== Proteins co-purifying with HA-tagged wild-type NPHP4 in human SK-N-BE2 neuroblastoma cells ==

NPHP4 (nephrocystin-4) is a ciliary transition-zone protein that was identified here as a cellular factor restricting varicella-zoster virus in neuronal cells. HA-tagged wild-type NPHP4 was expressed by lentiviral transduction in the human neuroblastoma line SK-N-BE2 and pulled down with anti-HA beads. Co-purifying proteins were compared with an anti-HA pull-down from cells expressing HA-tagged GFP, which marks proteins that bind the beads or tag nonspecifically.

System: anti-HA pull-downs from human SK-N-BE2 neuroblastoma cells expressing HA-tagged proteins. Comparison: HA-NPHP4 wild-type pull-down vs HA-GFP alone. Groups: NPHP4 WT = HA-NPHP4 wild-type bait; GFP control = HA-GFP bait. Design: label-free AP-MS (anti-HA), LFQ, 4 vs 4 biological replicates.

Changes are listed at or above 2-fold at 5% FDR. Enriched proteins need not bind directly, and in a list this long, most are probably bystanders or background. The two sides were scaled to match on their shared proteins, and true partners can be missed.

Of 876 proteins compared, 149 were enriched.

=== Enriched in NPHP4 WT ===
symbol,fold change
PFKP,33×
HSPH1,23×
PCM1,14×
DNAJA1,12×
DNAJA2,12×
DNAJC7,12×
CCAR2,9×
RUVBL1,8.5×
TUBB,8.1×
POLRMT,7.5×
TUBA1A/TUBA1C/TUBA1B/…,7.5×
PROX1,7.4×
TPX2,7.1×
STIP1,6.8×
CCT2,6.2×
MAP1B,6.2×
LGALS3BP,6.1×
CCT5,5.5×
PHOX2B,5.4×
RUVBL2,5.4×
TCF12,5.1×
TUBB2B,5.1×
HSPA8,5.1×
CAD,5×
RPL23,4.7×
TRIM28,4.4×
WIZ,4.3×
SMC1A,4.3×
ZFR,4.2×
KDM1A,4.2×
NEFM,4.1×
TUBB4B,4×
CCT4,4×
TUBB3,3.9×
PRPH,3.9×
POLR2B,3.8×
CCT8,3.8×
YWHAE,3.7×
TFAP2B,3.7×
LDHB,3.7×
PPP2R2A,3.5×
SUGP2,3.5×
FASN,3.5×
MKI67,3.5×
GTF3C1,3.5×
YWHAG,3.4×
SMC3,3.4×
VEZF1,3.4×
EEF1D,3.3×
MTHFD1,3.3×
MAP7D1,3.3×
INA,3.2×
TUBB4A,3.2×
GTF3C2,3.2×
PPP6R3,3.2×
USP36,3.1×
STAU2,3.1×
GATA3,3.1×
ZNF281,3.1×
HNRNPF,3×
YWHAQ,3×
TIMM50,3×
STUB1,3×
MTA2,3×
HNRNPH1,2.8×
MATR3,2.8×
MCM3,2.8×
TUBG2/TUBG1,2.8×
PFKM,2.8×
PPP2R1A,2.7×
NFIB,2.7×
NES,2.7×
POLR2E,2.6×
TUFM,2.6×
STMN2,2.6×
TCP1,2.5×
YWHAZ,2.5×
HNRNPK,2.5×
PYCR1,2.5×
RPL10,2.4×
PGAM5,2.4×
HSPA1B/HSPA1A,2.4×
DOCK7,2.3×
RBFOX2/RBFOX1,2.3×
HDAC2,2.3×
ZNF326,2.3×
RALY,2.3×
PSMD11,2.3×
ADAR,2.2×
RPS27,2.2×
CEP170,2.2×
NUMA1,2.2×
PRRC2A,2.2×
RPL4,2.2×
RANBP2,2.2×
ELAVL3,2.2×
PSMD3,2.2×
DDB1,2.1×
TRMT10C,2.1×
CSDE1,2.1×
DYNC1H1,2.1×
CNP,2.1×
MCM4,2.1×
SGPL1,2.1×
LSM14B,2.1×
CNOT1,2.1×
FUBP3,2.1×
MRPL47,2.1×
MTA1,2.1×
HCFC1,2.1×
HLTF,2×
EEF2,2×

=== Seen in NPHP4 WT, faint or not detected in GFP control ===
gene,replicates detected
NPHP4,4/4
BAG2,4/4
GSE1,4/4
RPL24,4/4
MAGED1,4/4
RCOR1,4/4
N4BP2,4/4
AKAP8,4/4
MLLT11,4/4
YWHAH,4/4
DNAJA3,4/4
ARHGAP32,4/4
RPGRIP1L,4/4
TCF4,4/4
GTF3C4,4/4
ELP1,4/4
AKAP8L,4/4
NPHP1,4/4
DDX24,4/4
BAG5,4/4
UPF1,4/4
ARMCX4,4/4
AHDC1,4/4
DNAJB1,4/4
FXR1,4/4
ANKRD44,4/4
YWHAB,4/4
MTCL2,4/4
CHERP,4/4
ATP2B1/ATP2B4,4/4
PFDN2,4/4
EMILIN1,4/4
XRCC5,4/4
HNRNPH2,4/4
RCOR3,4/4
WDCP,4/4
PNMA2,4/4

RPGRIP1L, a known transition-zone partner of NPHP4, and the 14-3-3 eta isoform were detected only with the NPHP4 bait, and the centriolar satellite scaffold PCM1 was strongly enriched. Many of the top rows are chaperones (HSPH1, DNAJA1, DNAJA2, DNAJC7, STIP1, HSPA8, CCT subunits), which often bind large overexpressed baits during folding rather than reflecting stable complexes. The bait was overexpressed, so some associations may not occur at endogenous levels.